## TG 55:7

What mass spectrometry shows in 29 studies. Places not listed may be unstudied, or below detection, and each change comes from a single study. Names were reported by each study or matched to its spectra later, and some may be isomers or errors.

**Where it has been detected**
  blood plasma (Homo sapiens): 4 studies
  liver (Mus musculus): 4 studies
  blood serum (Homo sapiens): 3 studies
  blood plasma (Rattus norvegicus): 3 studies
  kidney (Mus musculus): 2 studies
  sciatic nerve (Mus musculus): 2 studies
  skeletal muscle (Mus musculus): 2 studies
  cerebral cortex (Mus musculus): 2 studies
  subcutaneous adipose tissue (Homo sapiens): 1 study
  pancreatic cyst fluid (Homo sapiens): 1 study
  prostate (Homo sapiens): 1 study
  aortic valve (Homo sapiens): 1 study
  Hep3B cells (Homo sapiens): 1 study
  retina (Mus musculus): 1 study
  blood plasma (Mus musculus): 1 study
  epididymal adipose tissue (Mus musculus): 1 study
  heart (Mus musculus): 1 study
  supraspinatus muscle (Rattus norvegicus): 1 study
  distal colon (Rattus norvegicus): 1 study
  colon (Rattus norvegicus): 1 study
  intestinal neoplasm (Rattus norvegicus): 1 study
  blood serum (Rattus norvegicus): 1 study
  kidney (Rattus norvegicus): 1 study
  lung (Rattus norvegicus): 1 study
  liver (Rattus norvegicus): 1 study

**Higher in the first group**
  tricuspid aortic valve tissue from female patients with fibro-calcific aortic valve disease | calcific vs mildly diseased section | 2.2-fold (n=6)
  bicuspid aortic valve tissue from male patients with fibro-calcific aortic valve disease | calcific vs mildly diseased section | 4.7-fold (n=4)
  colon of rats | fish oil vs control | 17-fold (n=3)
  colon of rats | fish oil vs no fish oil, both with AOM | 11-fold (n=3)
  distal colon of rats | fish oil vs no fish oil, without tumor | 6.9-fold (n=3)
  distal colon of rats | fish oil vs no fish oil, with tumor | 12-fold (n=3)
  human Hep3B cells expressing wild-type PNPLA3 | oleic acid (24 h) vs basal medium, in wild-type PNPLA3 cells | 2-fold (n=12)
  sciatic nerve of mice | db/db diabetic vs db/m control | 1.6-fold (n=10)

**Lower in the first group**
  blood plasma of rats fed a high-fat diet | after meal vs before meal, high-fat diet | 1.5-fold (n=10)
  blood plasma of rats fed a high-fat diet vs blood plasma of rats fed a low-fat control diet | high-fat diet vs low-fat control diet, after meal | 1.8-fold (n=10)